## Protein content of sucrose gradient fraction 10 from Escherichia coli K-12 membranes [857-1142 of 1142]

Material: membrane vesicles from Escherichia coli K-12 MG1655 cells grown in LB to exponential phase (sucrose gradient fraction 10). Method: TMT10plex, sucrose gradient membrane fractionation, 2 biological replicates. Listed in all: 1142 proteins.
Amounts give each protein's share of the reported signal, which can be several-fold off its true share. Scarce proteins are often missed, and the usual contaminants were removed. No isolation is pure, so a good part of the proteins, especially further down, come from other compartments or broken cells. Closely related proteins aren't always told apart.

Gene	Name	Amount (ppm)
queC	7-cyano-7-deazaguanine synthase	62
rlmM	Ribosomal RNA large subunit methyltransferase M	62
yeiE	Uncharacterized HTH-type transcriptional regulator YeiE	62
pdeR	Cyclic di-GMP phosphodiesterase PdeR	61
gadA	Glutamate decarboxylase alpha	61
fumD	Fumarase D	61
astC	Succinylornithine transaminase	61
ribE	6,7-dimethyl-8-ribityllumazine synthase	61
fepD	Ferric enterobactin transport system permease protein FepD	60
frmB	S-formylglutathione hydrolase FrmB	60
psuG	Pseudouridine-5'-phosphate glycosidase	60
wecB	UDP-N-acetylglucosamine 2-epimerase	60
ykgH	Uncharacterized protein YkgH	60
yeeN	Probable transcriptional regulatory protein YeeN	59
grxB	Glutaredoxin 2	59
rsgA	Small ribosomal subunit biogenesis GTPase RsgA	59
glaH	Glutarate 2-hydroxylase	59
asnC	Regulatory protein AsnC	58
hemB	Delta-aminolevulinic acid dehydratase	58
yqeF	Probable acetyl-CoA acetyltransferase	58
araC	Arabinose operon regulatory protein	57
cmoM	tRNA 5-carboxymethoxyuridine methyltransferase	57
gltK	Glutamate/aspartate import permease protein GltK	57
folD	Bifunctional protein FolD	57
qorA	Quinone oxidoreductase 1	57
pdxA	4-hydroxythreonine-4-phosphate dehydrogenase	56
matP	Macrodomain Ter protein	56
moaC	Cyclic pyranopterin monophosphate synthase	55
pstC	Phosphate transport system permease protein PstC	55
mepK	Peptidoglycan L,D-endopeptidase MepK	55
fabD	Malonyl CoA-acyl carrier protein transacylase	55
yhhA	Uncharacterized protein YhhA	55
recN	DNA repair protein RecN	55
ilvE	Branched-chain-amino-acid aminotransferase	54
cecR	HTH-type transcriptional dual regulator CecR	54
fucK	L-fuculokinase	54
rsmB	Ribosomal RNA small subunit methyltransferase B	54
xthA	Exodeoxyribonuclease III	54
truB	tRNA pseudouridine synthase B	53
fadM	Long-chain acyl-CoA thioesterase FadM	53
yceM	Putative oxidoreductase YceM	53
spy	Periplasmic chaperone Spy	53
tas	Protein tas	53
pgaA	Poly-beta-1,6-N-acetyl-D-glucosamine export protein	53
nrdR	Transcriptional repressor NrdR	53
lacZ	Beta-galactosidase	52
yjgM	Uncharacterized N-acetyltransferase YjgM	52
uxuA	Mannonate dehydratase	52
hmp	Flavohemoprotein	52
ilvI	Acetolactate synthase isozyme 3 large subunit	51
ridA	2-iminobutanoate/2-iminopropanoate deaminase	51
ypjD	Inner membrane protein YpjD	51
pepT	Peptidase T	51
kdpE	KDP operon transcriptional regulatory protein KdpE	51
gabT	4-aminobutyrate aminotransferase GabT	50
nfsB	Oxygen-insensitive NAD(P)H nitroreductase	50
lexA	LexA repressor	50
ytfP	Gamma-glutamylcyclotransferase family protein YtfP	50
tdcF	Putative reactive intermediate deaminase TdcF	50
ulaD	3-keto-L-gulonate-6-phosphate decarboxylase UlaD	50
ydjF	Uncharacterized HTH-type transcriptional regulator YdjF	50
yfiE	Uncharacterized HTH-type transcriptional regulator YfiE	50
ppiC	Peptidyl-prolyl cis-trans isomerase C	50
recG	ATP-dependent DNA helicase RecG	49
dapB	4-hydroxy-tetrahydrodipicolinate reductase	49
yffS	Uncharacterized protein YffS	48
amn	AMP nucleosidase	48
thiD	Hydroxymethylpyrimidine/phosphomethylpyrimidine kinase	48
truA	tRNA pseudouridine synthase A	48
tsaE	tRNA threonylcarbamoyladenosine biosynthesis protein TsaE	48
rimM	Ribosome maturation factor RimM	47
rclB	Uncharacterized protein RclB	47
smrB	Ribosome rescue factor SmrB	47
adiC	Arginine/agmatine antiporter	47
dsbC	Thiol:disulfide interchange protein DsbC	47
ghrB	Glyoxylate/hydroxypyruvate reductase B	47
yebZ	Inner membrane protein YebZ	46
hcaT	Probable 3-phenylpropionic acid transporter	46
nfo	Endonuclease 4	46
fklB	FKBP-type 22 kDa peptidyl-prolyl cis-trans isomerase	46
fadA	3-ketoacyl-CoA thiolase FadA	46
fimD	Outer membrane usher protein FimD	46
glcC	Glc operon transcriptional activator	46
ilvN	Acetolactate synthase isozyme 1 small subunit	46
aaeB	p-hydroxybenzoic acid efflux pump subunit AaeB	45
mdfA	Multidrug transporter MdfA	45
ydfO	Uncharacterized protein YdfO	45
greA	Transcription elongation factor GreA	44
ibpB	Small heat shock protein IbpB	44
ulaR	HTH-type transcriptional regulator UlaR	44
ymiA	Protein YmiA	44
yehS	Uncharacterized protein YehS	44
gdhA	NADP-specific glutamate dehydrogenase	44
nfuA	Fe/S biogenesis protein NfuA	44
dapA	4-hydroxy-tetrahydrodipicolinate synthase	44
nudC	NAD-capped RNA hydrolase NudC	43
yceD	Large ribosomal RNA subunit accumulation protein YceD	43
ispU	Ditrans,polycis-undecaprenyl-diphosphate synthase ((2E,6E)-farnesyl-diphosphate specific)	43
gabD	Succinate-semialdehyde dehydrogenase [NADP(+)] GabD	43
yigL	Pyridoxal phosphate phosphatase YigL	43
lit	Cell death peptidase	43
epmB	L-lysine 2,3-aminomutase	43
murB	UDP-N-acetylenolpyruvoylglucosamine reductase	42
ilvY	HTH-type transcriptional regulator IlvY	42
pfkB	ATP-dependent 6-phosphofructokinase isozyme 2	42
yjhI	Uncharacterized HTH-type transcriptional regulator YjhI	42
ruvA	Holliday junction branch migration complex subunit RuvA	41
purR	HTH-type transcriptional repressor PurR	41
ydcF	Protein YdcF	41
ais	Lipopolysaccharide core heptose(II)-phosphate phosphatase	41
creB	Transcriptional regulatory protein CreB	41
tus	DNA replication terminus site-binding protein	41
ydeM	Anaerobic sulfatase-maturating enzyme homolog YdeM	40
gadE	Transcriptional regulator GadE	40
entS	Enterobactin exporter EntS	40
trmB	tRNA (guanine-N(7)-)-methyltransferase	40
gluQ	Glutamyl-Q tRNA(Asp) synthetase	40
dcm	DNA-cytosine methyltransferase	40
bdcR	HTH-type transcriptional repressor BdcR	40
yddA	Inner membrane ABC transporter ATP-binding protein YddA	40
bglH	Cryptic outer membrane porin BglH	40
recT	Protein RecT	39
rfaH	Transcription antitermination protein RfaH	39
osmC	Peroxiredoxin OsmC	39
ycfH	Uncharacterized metal-dependent hydrolase YcfH	39
yohF	Uncharacterized oxidoreductase YohF	39
ynjF	Inner membrane protein YnjF	38
cysQ	3'(2'),5'-bisphosphate nucleotidase CysQ	38
dcuR	Transcriptional regulatory protein DcuR	38
garL	5-keto-4-deoxy-D-glucarate aldolase	38
ptsA	Multiphosphoryl transfer protein 2	38
cnoX	Chaperedoxin	38
tesB	Acyl-CoA thioesterase 2	38
smrA	Probable DNA endonuclease SmrA	38
tcyJ	L-cystine-binding protein TcyJ	38
yigI	Medium/long-chain acyl-CoA thioesterase YigI	38
yagF	D-xylonate dehydratase YagF	37
ybhM	Uncharacterized protein YbhM	37
tilS	tRNA(Ile)-lysidine synthase	37
truD	tRNA pseudouridine synthase D	37
mtlD	Mannitol-1-phosphate 5-dehydrogenase	37
hisF	Imidazole glycerol phosphate synthase subunit HisF	36
potD	Spermidine/putrescine-binding periplasmic protein	36
ghrA	Glyoxylate/hydroxypyruvate reductase A	36
hslR	Heat shock protein 15	36
deoR	Deoxyribose operon repressor	35
narP	Nitrate/nitrite response regulator protein NarP	35
yihX	Alpha-D-glucose 1-phosphate phosphatase YihX	35
dusB	tRNA-dihydrouridine synthase B	35
hcp	Hydroxylamine reductase	35
yciT	Uncharacterized HTH-type transcriptional regulator YciT	34
nnr	Bifunctional NAD(P)H-hydrate repair enzyme Nnr	34
ubiH	2-octaprenyl-6-methoxyphenol hydroxylase	34
nanY	2,7-anhydro-N-acetylneuraminate hydratase	34
yjiR	Uncharacterized HTH-type transcriptional regulator YjiR	34
trpA	Tryptophan synthase alpha chain	34
prkB	Probable phosphoribulokinase	33
clpP	ATP-dependent Clp protease proteolytic subunit	33
gutQ	Arabinose 5-phosphate isomerase GutQ	32
yeaD	Putative glucose-6-phosphate 1-epimerase	32
ypfH	Esterase YpfH	32
diaA	DnaA initiator-associating protein DiaA	32
yigB	5-amino-6-(5-phospho-D-ribitylamino)uracil phosphatase YigB	32
yehX	Glycine betaine uptake system ATP-binding protein YehX	32
dsdC	HTH-type transcriptional regulator DsdC	32
yjeH	L-methionine/branched-chain amino acid exporter YjeH	31
lgoR	Probable HTH-type transcriptional regulator LgoR	31
abpB	Anti-bacteriophage protein B	31
asd	Aspartate-semialdehyde dehydrogenase	31
intF	Prophage integrase IntF	31
mtfA	Mlc titration factor A	31
araJ	Putative transporter AraJ	31
aegA	Putative oxidoreductase AegA	31
yafJ	Putative glutamine amidotransferase YafJ	31
cohE	Prophage repressor CohE	30
xylR	Xylose operon regulatory protein	30
sbcD	Nuclease SbcCD subunit D	30
yaaA	DNA-binding and peroxide stress resistance protein YaaA	30
katE	Catalase HPII	30
metF	5,10-methylenetetrahydrofolate reductase	30
idnO	5-keto-D-gluconate 5-reductase	30
yghU	Disulfide-bond oxidoreductase YghU	30
msrQ	Protein-methionine-sulfoxide reductase heme-binding subunit MsrQ	30
trg	Methyl-accepting chemotaxis protein III	29
mobA	Molybdenum cofactor guanylyltransferase	29
yieP	Uncharacterized HTH-type transcriptional regulator YieP	29
yegS	Lipid kinase YegS	28
gshB	Glutathione synthetase	28
nudK	GDP-mannose pyrophosphatase	28
rpoH	RNA polymerase sigma factor RpoH	28
nikD	Nickel import ATP-binding protein NikD	28
thiM	Hydroxyethylthiazole kinase	28
yfiL	Uncharacterized protein YfiL	27
ycgB	Uncharacterized protein YcgB	27
iclR	Transcriptional repressor IclR	27
galS	HTH-type transcriptional regulator GalS	27
pgaB	Poly-beta-1,6-N-acetyl-D-glucosamine N-deacetylase	27
relE	mRNA interferase toxin RelE	26
rarD	Protein RarD	26
gmk	Guanylate kinase	26
gpsA	Glycerol-3-phosphate dehydrogenase [NAD(P)+]	26
ftnB	Bacterial non-heme ferritin-like protein	26
greB	Transcription elongation factor GreB	26
hybE	Hydrogenase-2 operon protein HybE	25
dmlA	D-malate dehydrogenase [decarboxylating]	25
trpC	Tryptophan biosynthesis protein TrpCF	25
ybaE	Uncharacterized protein YbaE	25
anmK	Anhydro-N-acetylmuramic acid kinase	25
argI	Ornithine carbamoyltransferase subunit I	25
ybiB	Uncharacterized protein YbiB	25
apaG	Protein ApaG	25
talA	Transaldolase A	24
tehA	Tellurite resistance protein TehA	24
yibT	Uncharacterized protein YibT	24
ribC	Riboflavin synthase	24
rpiR	HTH-type transcriptional regulator RpiR	24
hipA	Serine/threonine-protein kinase toxin HipA	23
argE	Acetylornithine deacetylase	23
metR	HTH-type transcriptional regulator MetR	23
glcB	Malate synthase G	23
modE	DNA-binding transcriptional dual regulator ModE	23
yecR	Uncharacterized protein YecR	23
psuT	Putative pseudouridine transporter	23
argA	Amino-acid acetyltransferase	22
pxpC	5-oxoprolinase subunit C	22
pgrR	HTH-type transcriptional regulator PgrR	22
rimL	Ribosomal-protein-serine acetyltransferase	22
fimC	Chaperone protein FimC	22
srlR	Glucitol operon repressor	22
yiiG	Uncharacterized protein YiiG	22
folX	Dihydroneopterin triphosphate 2'-epimerase	22
xerD	Tyrosine recombinase XerD	21
mak	Fructokinase	21
nhaR	Transcriptional activator protein NhaR	21
glnE	Bifunctional glutamine synthetase adenylyltransferase/adenylyl-removing enzyme	20
rdsA	Ribosomal RNA dihydrouridine synthase	20
acrE	Multidrug export protein AcrE	19
araE	Arabinose-proton symporter	19
gloC	Hydroxyacylglutathione hydrolase GloC	19
nudB	Dihydroneopterin triphosphate diphosphatase	18
kdsD	Arabinose 5-phosphate isomerase KdsD	18
yhbE	Uncharacterized inner membrane transporter YhbE	18
insG	Transposase InsG for insertion sequence element IS4	18
dosC	Diguanylate cyclase DosC	18
tdk	Thymidine kinase	18
nrfD	Protein NrfD	17
dgt	Deoxyguanosinetriphosphate triphosphohydrolase	17
rnhA	Ribonuclease HI	17
mazG	Nucleoside triphosphate pyrophosphohydrolase	17
cpdB	2',3'-cyclic-nucleotide 2'-phosphodiesterase/3'-nucleotidase	17
ycbX	Uncharacterized protein YcbX	17
rlmA	23S rRNA (guanine(745)-N(1))-methyltransferase	17
qseB	Transcriptional regulatory protein QseB	16
edd	Phosphogluconate dehydratase	16
ilvD	Dihydroxy-acid dehydratase	16
puuA	Gamma-glutamylputrescine synthetase PuuA	16
fldA	Flavodoxin 1	16
tsuA	Thiosulfate transporter TsuA	16
galR	HTH-type transcriptional regulator GalR	16
mutY	Adenine DNA glycosylase	15
chiP	Chitoporin	15
setB	Sugar efflux transporter B	15
exoX	Exodeoxyribonuclease 10	14
mmuP	Probable S-methylmethionine permease	14
yjeJ	Uncharacterized protein YjeJ	14
pdeL	Cyclic di-GMP phosphodiesterase PdeL	14
pepP	Xaa-Pro aminopeptidase	13
cheA	Chemotaxis protein CheA	13
yafP	Uncharacterized N-acetyltransferase YafP	13
gppA	Guanosine-5'-triphosphate,3'-diphosphate pyrophosphatase	13
mdtL	Multidrug resistance protein MdtL	13
bglA	6-phospho-beta-glucosidase BglA	13
dhaR	PTS-dependent dihydroxyacetone kinase operon regulatory protein	13
selU	tRNA 2-selenouridine synthase	13
sufD	Iron-sulfur cluster assembly protein SufD	13
cho	Excinuclease cho	12
yeiQ	Uncharacterized oxidoreductase YeiQ	12
scpB	Methylmalonyl-CoA decarboxylase	11
casC	CRISPR system Cascade subunit CasC	11
fhlA	Formate hydrogenlyase transcriptional activator FhlA	10
yhhS	Uncharacterized MFS-type transporter YhhS	10
yjjW	Putative glycyl-radical enzyme activating enzyme YjjW	9.8
msrA	Peptide methionine sulfoxide reductase MsrA	9.8
ogt	Methylated-DNA--protein-cysteine methyltransferase	9
purF	Amidophosphoribosyltransferase	7
recB	RecBCD enzyme subunit RecB	2.9